Macoilin 1 (MACO1) in Chlorocebus sabaeus

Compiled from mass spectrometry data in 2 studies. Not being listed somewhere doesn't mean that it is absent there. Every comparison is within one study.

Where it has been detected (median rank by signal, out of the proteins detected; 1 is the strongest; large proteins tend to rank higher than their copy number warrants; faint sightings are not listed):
Vero E6 cells	rank 1900 of 4000 (1 study)
Vero E6 cells (Chlorocebus sabaeus with Severe acute respiratory syndrome coronavirus 2)	rank 2700 of 4300 (1 study)
COS-7 cells	rank 4200 of 7900 (1 study)